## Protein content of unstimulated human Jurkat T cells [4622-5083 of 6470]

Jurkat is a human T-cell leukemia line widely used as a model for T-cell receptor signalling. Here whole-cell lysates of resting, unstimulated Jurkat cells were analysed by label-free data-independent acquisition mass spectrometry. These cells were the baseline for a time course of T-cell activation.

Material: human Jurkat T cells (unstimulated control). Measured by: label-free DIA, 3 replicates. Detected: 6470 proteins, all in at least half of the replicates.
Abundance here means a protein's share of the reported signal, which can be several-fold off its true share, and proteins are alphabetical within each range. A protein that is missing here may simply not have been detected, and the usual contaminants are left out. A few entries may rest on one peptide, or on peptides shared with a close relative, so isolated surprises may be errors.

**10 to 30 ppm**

| symbol | protein name |
| --- | --- |
| ABRACL | Costars family protein ABRACL |
| ACD | Adrenocortical dysplasia protein homolog |
| ACOT8 | Acyl-coenzyme A thioesterase 8 |
| ACYP2 | Acylphosphatase-2 |
| ADAT2 | tRNA-specific adenosine deaminase 2 |
| AFF1 | AF4/FMR2 family member 1 |
| AFG2B | ATPase family gene 2 protein homolog B |
| AGAP9/AGAP7P/AGAP6/… | Arf-GAP with GTPase, ANK repeat and PH domain-containing protein 9 |
| AGGF1 | Angiogenic factor with G patch and FHA domains 1 |
| AGTRAP | Type-1 angiotensin II receptor-associated protein |
| ALKBH3 | Alpha-ketoglutarate-dependent dioxygenase alkB homolog 3 |
| AMBRA1 | Activating molecule in BECN1-regulated autophagy protein 1 |
| AMZ2 | Archaemetzincin-2 |
| ANAPC10 | Anaphase-promoting complex subunit 10 |
| ANKRD46 | Ankyrin repeat domain-containing protein 46 |
| ANKS1A | Ankyrin repeat and SAM domain-containing protein 1A |
| ANKZF1 | tRNA endonuclease ANKZF1 |
| AP1S2 | AP-1 complex subunit sigma-2 |
| APLF | Aprataxin and PNK-like factor |
| ARHGEF12 | Rho guanine nucleotide exchange factor 12 |
| ARMCX3 | Armadillo repeat-containing X-linked protein 3 |
| ASPH | Aspartyl/asparaginyl beta-hydroxylase |
| ATF1 | Cyclic AMP-dependent transcription factor ATF-1 |
| ATF6 | Cyclic AMP-dependent transcription factor ATF-6 alpha |
| ATG13 | Autophagy-related protein 13 |
| ATG7 | Ubiquitin-like modifier-activating enzyme ATG7 |
| ATP11C | Phospholipid-transporting ATPase IG |
| ATP5MJ | ATP synthase F(0) complex subunit j, mitochondrial |
| B4GALT1 | Beta-1,4-galactosyltransferase 1 |
| BAD | Bcl2-associated agonist of cell death |
| BAP1 | Ubiquitin carboxyl-terminal hydrolase BAP1 |
| BCL2L13 | Bcl-2-like protein 13 |
| BICD1 | Protein bicaudal D homolog 1 |
| BIRC5 | Baculoviral IAP repeat-containing protein 5 |
| BLOC1S4 | Biogenesis of lysosome-related organelles complex 1 subunit 4 |
| BNIP3L | BCL2/adenovirus E1B 19 kDa protein-interacting protein 3-like |
| BRAP | BRCA1-associated protein |
| BRD8 | Bromodomain-containing protein 8 |
| BRD9 | Bromodomain-containing protein 9 |
| C2orf69 | Mitochondrial protein C2orf69 |
| CABIN1 | Calcineurin-binding protein cabin-1 |
| CALCOCO2 | Calcium-binding and coiled-coil domain-containing protein 2 |
| CAPN7 | Calpain-7 |
| CBR4 | 3-oxoacyl-[acyl-carrier-protein] reductase |
| CBS | Cystathionine beta-synthase |
| CCDC106 | Coiled-coil domain-containing protein 106 |
| CCDC137 | Coiled-coil domain-containing protein 137 |
| CD151 | CD151 antigen |
| CD58 | Lymphocyte function-associated antigen 3 |
| CD99L2 | CD99 antigen-like protein 2 |
| CDC26 | Anaphase-promoting complex subunit CDC26 |
| CDK12 | Cyclin-dependent kinase 12 |
| CDK8/CDK19 | Cyclin-dependent kinase 8 |
| CENPK | Centromere protein K |
| CENPS | Centromere protein S |
| CEP41 | Centrosomal protein of 41 kDa |
| CERS5 | Ceramide synthase 5 |
| CHCHD6 | MICOS complex subunit MIC25 |
| CHST11 | Carbohydrate sulfotransferase 11 |
| CIZ1 | Cip1-interacting zinc finger protein |
| CNOT6L | CCR4-NOT transcription complex subunit 6-like |
| COMMD1 | COMM domain-containing protein 1 |
| COMMD10 | COMM domain-containing protein 10 |
| COMMD5 | COMM domain-containing protein 5 |
| COQ8A | Atypical kinase COQ8A, mitochondrial |
| CORO2A/CHMP2B | Coronin-2A |
| COX18 | Cytochrome c oxidase assembly protein COX18, mitochondrial |
| COX7B | Cytochrome c oxidase subunit 7B, mitochondrial |
| CRADD | Death domain-containing protein CRADD |
| CTH | Cystathionine gamma-lyase |
| CTSV | Cathepsin L2 |
| CTU1 | Cytoplasmic tRNA 2-thiolation protein 1 |
| CTU2 | Cytoplasmic tRNA 2-thiolation protein 2 |
| CUTA | Protein CutA |
| CWF19L2 | CWF19-like protein 2 |
| CYP51A1 | Lanosterol 14-alpha demethylase |
| DAGLB | Diacylglycerol lipase-beta |
| DCAF11 | DDB1- and CUL4-associated factor 11 |
| DCAF5 | DDB1- and CUL4-associated factor 5 |
| DCP1B | mRNA-decapping enzyme 1B |
| DDX55 | ATP-dependent RNA helicase DDX55 |
| DHX34 | Probable ATP-dependent RNA helicase DHX34 |
| DLGAP4 | Disks large-associated protein 4 |
| DNAJC10 | DnaJ homolog subfamily C member 10 |
| DNAJC21 | DnaJ homolog subfamily C member 21 |
| DNAJC30 | DnaJ homolog subfamily C member 30, mitochondrial |
| DNM1 | Dynamin-1 |
| DPCD | Protein DPCD |
| DPH6 | Diphthine--ammonia ligase |
| DSG2 | Desmoglein-2 |
| DYNC2I2 | Cytoplasmic dynein 2 intermediate chain 2 |
| E2F4 | Transcription factor E2F4 |
| ECT2 | Protein ECT2 |
| EDEM3 | ER degradation-enhancing alpha-mannosidase-like protein 3 |
| EHMT2 | Histone-lysine N-methyltransferase EHMT2 |
| EIF4E2 | Eukaryotic translation initiation factor 4E type 2 |
| ELMO2 | Engulfment and cell motility protein 2 |
| ELOA | Elongin-A |
| EMC9 | ER membrane protein complex subunit 9 |
| ENGASE | Cytosolic endo-beta-N-acetylglucosaminidase |
| ENPP1 | Ectonucleotide pyrophosphatase/phosphodiesterase family member 1 |
| EP400 | E1A-binding protein p400 |
| ERC1 | ELKS/Rab6-interacting/CAST family member 1 |
| ESRP2 | Epithelial splicing regulatory protein 2 |
| FAM117B | Protein FAM117B |
| FAM120B | Constitutive coactivator of peroxisome proliferator-activated receptor gamma |
| FAM8A1 | Protein FAM8A1 |
| FBXO42 | F-box only protein 42 |
| FBXO45 | F-box/SPRY domain-containing protein 1 |
| FER | Tyrosine-protein kinase Fer |
| FIP1L1 | Pre-mRNA 3'-end-processing factor FIP1 |
| FKBPL | FK506-binding protein-like |
| FNDC3A | Fibronectin type-III domain-containing protein 3A |
| FPGS | Folylpolyglutamate synthase, mitochondrial |
| FRA10AC1 | Protein FRA10AC1 |
| GAS2 | Growth arrest-specific protein 2 |
| GATA3 | Trans-acting T-cell-specific transcription factor GATA-3 |
| GDPD1 | Lysophospholipase D GDPD1 |
| GEMIN8 | Gem-associated protein 8 |
| GGA1 | ADP-ribosylation factor-binding protein GGA1 |
| GLMN | Glomulin |
| GOLGA5 | Golgin subfamily A member 5 |
| GOLPH3 | Golgi phosphoprotein 3 |
| GPAT3/GPAT4 | Glycerol-3-phosphate acyltransferase 3 |
| GPATCH1 | G patch domain-containing protein 1 |
| GRPEL2 | GrpE protein homolog 2, mitochondrial |
| GSTM4 | Glutathione S-transferase Mu 4 |
| GTF2H3 | General transcription factor IIH subunit 3 |
| GTF2H4 | General transcription factor IIH subunit 4 |
| GXYLT1 | Glucoside xylosyltransferase 1 |
| GYPC | Glycophorin-C |
| GZMA | Granzyme A |
| HAUS2 | HAUS augmin-like complex subunit 2 |
| HERC1 | Probable E3 ubiquitin-protein ligase HERC1 |
| HERC4 | Probable E3 ubiquitin-protein ligase HERC4 |
| HILPDA | Hypoxia-inducible lipid droplet-associated protein |
| HMGN3 | High mobility group nucleosome-binding domain-containing protein 3 |
| HMMR | Hyaluronan mediated motility receptor |
| HNRNPCL3/HNRNPCL1/HNRNPCL4 | Heterogeneous nuclear ribonucleoprotein C-like 3 |
| HOMER1 | Homer protein homolog 1 |
| HOMER3 | Homer protein homolog 3 |
| ING1 | Inhibitor of growth protein 1 |
| INTS2 | Integrator complex subunit 2 |
| IRAG2 | Inositol 1,4,5-triphosphate receptor associated 2 |
| IRAK1 | Interleukin-1 receptor-associated kinase 1 |
| JAKMIP1 | Janus kinase and microtubule-interacting protein 1 |
| JCHAIN | Immunoglobulin J chain |
| JRK | Jerky protein homolog |
| JUND | Transcription factor JunD |
| KANSL3 | KAT8 regulatory NSL complex subunit 3 |
| KATNAL1 | Katanin p60 ATPase-containing subunit A-like 1 |
| KDM3A | Lysine-specific demethylase 3A |
| KDM4A | Lysine-specific demethylase 4A |
| KIF20B | Kinesin-like protein KIF20B |
| KIF27 | Kinesin-like protein KIF27 |
| KLHL7 | Kelch-like protein 7 |
| L3MBTL3 | Lethal(3)malignant brain tumor-like protein 3 |
| LCMT2 | tRNA wybutosine-synthesizing protein 4 |
| LENG1 | Leukocyte receptor cluster member 1 |
| LGALS1 | Galectin-1 |
| LIMK2 | LIM domain kinase 2 |
| LMBRD2 | G-protein coupled receptor-associated protein LMBRD2 |
| LMF2 | Lipase maturation factor 2 |
| LONP2 | Lon protease homolog 2, peroxisomal |
| LPGAT1 | Acyl-CoA:lysophosphatidylglycerol acyltransferase 1 |
| LRSAM1 | E3 ubiquitin-protein ligase LRSAM1 |
| LTN1 | E3 ubiquitin-protein ligase listerin |
| LYSMD1 | LysM and putative peptidoglycan-binding domain-containing protein 1 |
| MALT1 | Mucosa-associated lymphoid tissue lymphoma translocation protein 1 |
| MAN1B1 | Endoplasmic reticulum mannosyl-oligosaccharide 1,2-alpha-mannosidase |
| MAP3K2 | Mitogen-activated protein kinase kinase kinase 2 |
| MAP4K1 | Mitogen-activated protein kinase kinase kinase kinase 1 |
| MAP4K5 | Mitogen-activated protein kinase kinase kinase kinase 5 |
| MAPRE3 | Microtubule-associated protein RP/EB family member 3 |
| MARK2 | Serine/threonine-protein kinase MARK2 |
| MAST3/RPS6KA3/RPS6KA1/… | Microtubule-associated serine/threonine-protein kinase 3 |
| MBOAT2 | Membrane-bound glycerophospholipid O-acyltransferase 2 |
| MCU | Calcium uniporter protein, mitochondrial |
| MCUB | Calcium uniporter regulatory subunit MCUb, mitochondrial |
| MECP2 | Methyl-CpG-binding protein 2 |
| MED12 | Mediator of RNA polymerase II transcription subunit 12 |
| MED15 | Mediator of RNA polymerase II transcription subunit 15 |
| MED18 | Mediator of RNA polymerase II transcription subunit 18 |
| METTL17 | Ribosome assembly protein METTL17, mitochondrial |
| METTL26 | Methyltransferase-like 26 |
| MFSD1 | Lysosomal dipeptide transporter MFSD1 |
| MGAT4A | Alpha-1,3-mannosyl-glycoprotein 4-beta-N-acetylglucosaminyltransferase A |
| MIA2 | Melanoma inhibitory activity protein 2 |
| MITD1 | MIT domain-containing protein 1 |
| MKLN1 | Muskelin |
| MORC3 | MORC family CW-type zinc finger protein 3 |
| MOSPD2 | Motile sperm domain-containing protein 2 |
| MPRIP | Myosin phosphatase Rho-interacting protein |
| MRPS21 | Small ribosomal subunit protein bS21m |
| MSL1 | Male-specific lethal 1 homolog |
| MT1X | Metallothionein-1X |
| MTF2 | Metal-response element-binding transcription factor 2 |
| MTMR14 | Phosphatidylinositol-3,5-bisphosphate 3-phosphatase MTMR14 |
| MTMR2 | Phosphatidylinositol-3,5-bisphosphate 3-phosphatase MTMR2 |
| MTMR9 | Myotubularin-related protein 9 |
| NBDY | Negative regulator of P-body association |
| NCS1 | Neuronal calcium sensor 1 |
| NDRG1 | Protein NDRG1 |
| NDUFB6 | NADH dehydrogenase [ubiquinone] 1 beta subcomplex subunit 6 |
| NEDD4 | E3 ubiquitin-protein ligase NEDD4 |
| NF1 | Neurofibromin |
| NFATC2 | Nuclear factor of activated T-cells, cytoplasmic 2 |
| NKIRAS2 | NF-kappa-B inhibitor-interacting Ras-like protein 2 |
| NOL12 | Nucleolar protein 12 |
| NSMAF | Protein FAN |
| NT5C3A | Cytosolic 5'-nucleotidase 3A |
| NTAN1 | Protein N-terminal asparagine amidohydrolase |
| NUF2 | Kinetochore protein Nuf2 |
| OS9 | Protein OS-9 |
| OSBPL2 | Oxysterol-binding protein-related protein 2 |
| OTUD4 | OTU domain-containing protein 4 |
| OXSM | 3-oxoacyl-[acyl-carrier-protein] synthase, mitochondrial |
| PAGR1 | PAXIP1-associated glutamate-rich protein 1 |
| PARD3 | Partitioning defective 3 homolog |
| PASK | PAS domain-containing serine/threonine-protein kinase |
| PAWR | PRKC apoptosis WT1 regulator protein |
| PDE4DIP | Myomegalin |
| PDK1 | [Pyruvate dehydrogenase (acetyl-transferring)] kinase isozyme 1, mitochondrial |
| PDLIM7 | PDZ and LIM domain protein 7 |
| PDPK1 | 3-phosphoinositide-dependent protein kinase 1 |
| PDSS1 | All trans-polyprenyl-diphosphate synthase PDSS1 |
| PFKFB4 | 6-phosphofructo-2-kinase/fructose-2,6-bisphosphatase 4 |
| PHF20L1 | PHD finger protein 20-like protein 1 |
| PHF3 | PHD finger protein 3 |
| PHF8 | Histone lysine demethylase PHF8 |
| PI4KA | Phosphatidylinositol 4-kinase alpha |
| PIGN | GPI ethanolamine phosphate transferase 1 |
| PINX1 | PIN2/TERF1-interacting telomerase inhibitor 1 |
| PIP4P1 | Type 1 phosphatidylinositol 4,5-bisphosphate 4-phosphatase |
| PISD | Phosphatidylserine decarboxylase proenzyme, mitochondrial |
| PLCG2 | 1-phosphatidylinositol 4,5-bisphosphate phosphodiesterase gamma-2 |
| PNMA2 | Paraneoplastic antigen Ma2 |
| POC5 | Centrosomal protein POC5 |
| PODXL | Podocalyxin |
| POFUT1 | GDP-fucose protein O-fucosyltransferase 1 |
| POFUT2 | GDP-fucose protein O-fucosyltransferase 2 |
| POLE | DNA polymerase epsilon catalytic subunit A |
| POLR3C | DNA-directed RNA polymerase III subunit RPC3 |
| POLR3E | DNA-directed RNA polymerase III subunit RPC5 |
| POP1 | Ribonucleases P/MRP protein subunit POP1 |
| PPT2 | Lysosomal thioesterase PPT2 |
| PRDM15 | PR domain zinc finger protein 15 |
| PRKCD | Protein kinase C delta type |
| PRPF18 | Pre-mRNA-splicing factor 18 |
| PTPMT1 | Phosphatidylglycerophosphatase and protein-tyrosine phosphatase 1 |
| RAB22A | Ras-related protein Rab-22A |
| RAB24 | Ras-related protein Rab-24 |
| RAD54B | DNA repair and recombination protein RAD54B |
| RAD54L2 | Helicase ARIP4 |
| RASSF2 | Ras association domain-containing protein 2 |
| RBCK1 | RanBP-type and C3HC4-type zinc finger-containing protein 1 |
| RBM27 | RNA-binding protein 27 |
| RCCD1 | RCC1 domain-containing protein 1 |
| REEP4 | Receptor expression-enhancing protein 4 |
| RIMOC1 | RAB7A-interacting MON1-CCZ1 complex subunit 1 |
| RNF13 | E3 ubiquitin-protein ligase RNF13 |
| RNF149 | E3 ubiquitin-protein ligase RNF149 |
| RNF214 | RING finger protein 214 |
| RNF6 | E3 ubiquitin-protein ligase RNF6 |
| RP9 | Retinitis pigmentosa 9 protein |
| RPS19BP1 | Active regulator of SIRT1 |
| RRAGC | Ras-related GTP-binding protein C |
| RRAS2 | Ras-related protein R-Ras2 |
| RRM2B | Ribonucleoside-diphosphate reductase subunit M2 B |
| RSU1 | Ras suppressor protein 1 |
| SAC3D1 | SAC3 domain-containing protein 1 |
| SAMD9 | Sterile alpha motif domain-containing protein 9 |
| SAP130 | Histone deacetylase complex subunit SAP130 |
| SAP30L | Histone deacetylase complex subunit SAP30L |
| SASS6 | Spindle assembly abnormal protein 6 homolog |
| SCAF1 | Splicing factor, arginine/serine-rich 19 |
| SCAF4 | SR-related and CTD-associated factor 4 |
| SCAMP1 | Secretory carrier-associated membrane protein 1 |
| SCAMP4 | Secretory carrier-associated membrane protein 4 |
| SCLY | Selenocysteine lyase |
| SCO2 | Protein SCO2 homolog, mitochondrial |
| SDF2 | Stromal cell-derived factor 2 |
| SDR39U1 | Epimerase family protein SDR39U1 |
| SELENOO | Protein adenylyltransferase SelO, mitochondrial |
| SETD2 | Histone-lysine N-methyltransferase SETD2 |
| SFXN2 | Sideroflexin-2 |
| SINHCAF | SIN3-HDAC complex-associated factor |
| SIRT5 | NAD-dependent protein deacylase sirtuin-5, mitochondrial |
| SKIC2 | Superkiller complex protein 2 |
| SLC19A1 | Reduced folate transporter |
| SLC1A4 | Neutral amino acid transporter A |
| SLC25A13 | Electrogenic aspartate/glutamate antiporter SLC25A13, mitochondrial |
| SLC25A17 | Peroxisomal membrane protein PMP34 |
| SLC25A19 | Mitochondrial thiamine pyrophosphate carrier |
| SLC33A1 | Acetyl-coenzyme A transporter 1 |
| SLC35F6 | Solute carrier family 35 member F6 |
| SLC43A3 | Equilibrative nucleobase transporter 1 |
| SLC44A1 | Choline transporter-like protein 1 |
| SLC4A2 | Anion exchange protein 2 |
| SLC67A1 | Solute carrier family 67 member A1 |
| SLFN5 | Schlafen family member 5 |
| SMIM12 | Small integral membrane protein 12 |
| SNX18 | Sorting nexin-18 |
| SP110 | Sp110 nuclear body protein |
| STARD3NL | STARD3 N-terminal-like protein |
| STING1 | Stimulator of interferon genes protein |
| STX3 | Syntaxin-3 |
| SUPT7L | STAGA complex 65 subunit gamma |
| SURF2 | Surfeit locus protein 2 |
| SVIP | Small VCP/p97-interacting protein |
| SYNE1/SYNE2 | Nesprin-1 |
| TAF12 | Transcription initiation factor TFIID subunit 12 |
| TAF7 | Transcription initiation factor TFIID subunit 7 |
| TATDN3 | Deoxyribonuclease TATDN3 |
| TAX1BP1 | Tax1-binding protein 1 |
| TBC1D24 | TBC1 domain family member 24 |
| TCAF1 | TRPM8 channel-associated factor 1 |
| TDRD3 | Tudor domain-containing protein 3 |
| TENT4B | Terminal nucleotidyltransferase 4B |
| TEX10 | Testis-expressed protein 10 |
| TGFBRAP1 | Transforming growth factor-beta receptor-associated protein 1 |
| TIFA | TRAF-interacting protein with FHA domain-containing protein A |
| TIMM21 | Mitochondrial import inner membrane translocase subunit Tim21 |
| TM7SF2 | Delta(14)-sterol reductase TM7SF2 |
| TM9SF1 | Transmembrane 9 superfamily member 1 |
| TMEM147 | BOS complex subunit TMEM147 |
| TMEM35B | Transmembrane protein 35B |
| TMEM63A | Mechanosensitive cation channel TMEM63A |
| TMT1A | Thiol S-methyltransferase TMT1A |
| TNFAIP3 | Tumor necrosis factor alpha-induced protein 3 |
| TNRC6B | Trinucleotide repeat-containing gene 6B protein |
| TOMM6 | Mitochondrial import receptor subunit TOM6 homolog |
| TONSL | Tonsoku-like protein |
| TRAF2 | TNF receptor-associated factor 2 |
| TRAPPC9 | Trafficking protein particle complex subunit 9 |
| TRAV8-2/TRAV8-4 | T cell receptor alpha variable 8-2 |
| TREX1 | Three-prime repair exonuclease 1 |
| TRIM41 | E3 ubiquitin-protein ligase TRIM41 |
| TRIP11 | Thyroid receptor-interacting protein 11 |
| TRNAU1AP | tRNA selenocysteine 1-associated protein 1 |
| TSPAN13 | Tetraspanin-13 |
| TSR2 | Pre-rRNA-processing protein TSR2 homolog |
| TUSC3 | Dolichyl-diphosphooligosaccharide--protein glycosyltransferase subunit TUSC3 |
| TYW3 | tRNA wybutosine-synthesizing protein 3 homolog |
| UBE2H | Ubiquitin-conjugating enzyme E2 H |
| UBE2J1 | Ubiquitin-conjugating enzyme E2 J1 |
| UBR2 | E3 ubiquitin-protein ligase UBR2 |
| UNC119 | Protein unc-119 homolog A |
| UNC93B1 | Protein unc-93 homolog B1 |
| UXT | Protein UXT |
| VAMP5 | Vesicle-associated membrane protein 5 |
| VPS50 | Syndetin |
| VPS8 | Vacuolar protein sorting-associated protein 8 homolog |
| WDCP | WD repeat and coiled-coil-containing protein |
| WDFY1 | WD repeat and FYVE domain-containing protein 1 |
| WDR41 | WD repeat-containing protein 41 |
| WDR7 | WD repeat-containing protein 7 |
| XPC | DNA repair protein complementing XP-C cells |
| XYLT1 | Xylosyltransferase 1 |
| YIPF3 | Protein YIPF3 |
| YIPF6 | Protein YIPF6 |
| YOD1 | Ubiquitin thioesterase OTU1 |
| ZCCHC17 | Zinc finger CCHC domain-containing protein 17 |
| ZFP64 | Zinc finger protein 64 |
| ZFX | Zinc finger X-chromosomal protein |
| ZFYVE1 | Zinc finger FYVE domain-containing protein 1 |
| ZFYVE16 | Zinc finger FYVE domain-containing protein 16 |
| ZNF292 | Zinc finger protein 292 |
| ZNF546 | Zinc finger protein 546 |
| ZNF592 | Zinc finger protein 592 |
| ZNF845/ZNF229 | Zinc finger protein 845 |
| ZNHIT6 | Box C/D snoRNA protein 1 |

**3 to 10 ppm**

| symbol | protein |
| --- | --- |
| ACBD5 | Acyl-CoA-binding domain-containing protein 5 |
| ACSL6 | Long-chain-fatty-acid--CoA ligase 6 |
| AEBP1 | Adipocyte enhancer-binding protein 1 |
| ALG9 | Alpha-1,2-mannosyltransferase ALG9 |
| ANKRD52 | Serine/threonine-protein phosphatase 6 regulatory ankyrin repeat subunit C |
| BANP | Protein BANP |
| CACTIN | Splicing factor Cactin |
| CCDC77 | Coiled-coil domain-containing protein 77 |
| CCNK | Cyclin-K |
| CD84 | SLAM family member 5 |
| CDKN2C | Cyclin-dependent kinase 4 inhibitor C |
| CEP76 | Centrosomal protein of 76 kDa |
| CEP78 | Centrosomal protein of 78 kDa |
| CHST14 | Carbohydrate sulfotransferase 14 |
| CIB1 | Calcium and integrin-binding protein 1 |
| CNOT4 | CCR4-NOT transcription complex subunit 4 |
| CRCP | DNA-directed RNA polymerase III subunit RPC9 |
| CTNNB1 | Catenin beta-1 |
| CYP20A1 | Cytochrome P450 20A1 |
| DHTKD1 | 2-oxoadipate dehydrogenase complex component E1 |
| DMAC2 | Distal membrane-arm assembly complex protein 2 |
| ECD | Protein ecdysoneless homolog |
| EHBP1 | EH domain-binding protein 1 |
| FASTKD1 | FAST kinase domain-containing protein 1, mitochondrial |
| GAN | Gigaxonin |
| GCA | Grancalcin |
| GM2A | Ganglioside GM2 activator |
| GTF3A | Transcription factor IIIA |
| HS1BP3 | HCLS1-binding protein 3 |
| IFI27L2 | Interferon alpha-inducible protein 27-like protein 2 |
| IRF3 | Interferon regulatory factor 3 |
| ISL2 | Insulin gene enhancer protein ISL-2 |
| ITGB1BP1 | Integrin beta-1-binding protein 1 |
| KANSL1 | KAT8 regulatory NSL complex subunit 1 |
| KIF23 | Kinesin-like protein KIF23 |
| KLF16 | Krueppel-like factor 16 |
| LRRC42 | Leucine-rich repeat-containing protein 42 |
| MAN2A1 | Alpha-mannosidase 2 |
| MAN2B2 | Epididymis-specific alpha-mannosidase |
| MARCHF6 | E3 ubiquitin-protein ligase MARCHF6 |
| MCRS1 | Microspherule protein 1 |
| MCUR1 | Mitochondrial calcium uniporter regulator 1 |
| MIER3 | Mesoderm induction early response protein 3 |
| MINK1 | Misshapen-like kinase 1 |
| MRPL32 | Large ribosomal subunit protein bL32m |
| MTRF1 | Peptide chain release factor 1, mitochondrial |
| NDUFV3 | NADH dehydrogenase [ubiquinone] flavoprotein 3, mitochondrial |
| NEMP1 | Nuclear envelope integral membrane protein 1 |
| NHEJ1 | Non-homologous end-joining factor 1 |
| NRDE2 | Nuclear exosome regulator NRDE2 |
| ODR4 | Protein odr-4 homolog |
| PALLD | Palladin |
| PCYOX1L | Prenylcysteine oxidase 1-like |
| PDZD11 | PDZ domain-containing protein 11 |
| PFKFB3 | 6-phosphofructo-2-kinase/fructose-2,6-bisphosphatase 3 |
| PI16 | Peptidase inhibitor 16 |
| PI4K2B | Phosphatidylinositol 4-kinase type 2-beta |
| PJA2 | E3 ubiquitin-protein ligase Praja-2 |
| PKIG | cAMP-dependent protein kinase inhibitor gamma |
| PPFIA1 | Liprin-alpha-1 |
| PRKAR2B | cAMP-dependent protein kinase type II-beta regulatory subunit |
| PSMA8 | Proteasome subunit alpha-type 8 |
| PTAR1 | Protein prenyltransferase alpha subunit repeat-containing protein 1 |
| PTGR2 | Prostaglandin reductase 2 |
| RANGRF | Ran guanine nucleotide release factor |
| RAPGEF6 | Rap guanine nucleotide exchange factor 6 |
| RASA3 | Ras GTPase-activating protein 3 |
| RBFOX2/RBFOX1 | RNA binding protein fox-1 homolog 2 |
| RFX7 | DNA-binding protein RFX7 |
| RMDN3 | Regulator of microtubule dynamics protein 3 |
| SACS | Sacsin |
| SIGIRR | Single Ig IL-1-related receptor |
| SMARCA1 | SWI/SNF-related matrix-associated actin-dependent regulator of chromatin subfamily A member 1 |
| SNRNP48 | U11/U12 small nuclear ribonucleoprotein 48 kDa protein |
| SP140L | Nuclear body protein SP140-like protein |
| SPNS1 | Protein spinster homolog 1 |
| SRFBP1 | Serum response factor-binding protein 1 |
| STX10 | Syntaxin-10 |
| TAF5L | TAF5-like RNA polymerase II p300/CBP-associated factor-associated factor 65 kDa subunit 5L |
| TMEM50A | Transmembrane protein 50A |
| TRIP4 | Activating signal cointegrator 1 |
| USP16 | Ubiquitin carboxyl-terminal hydrolase 16 |
| USP34 | Ubiquitin carboxyl-terminal hydrolase 34 |
| VGLL4 | Transcription cofactor vestigial-like protein 4 |
| WASHC3 | WASH complex subunit 3 |
| WDR13 | WD repeat-containing protein 13 |
| ZFP36L2/ZFP36L1 | mRNA decay activator protein ZFP36L2 |
| ZHX2 | Zinc fingers and homeoboxes protein 2 |
| ZNF146 | Zinc finger protein OZF |
| ZWILCH | Protein zwilch homolog |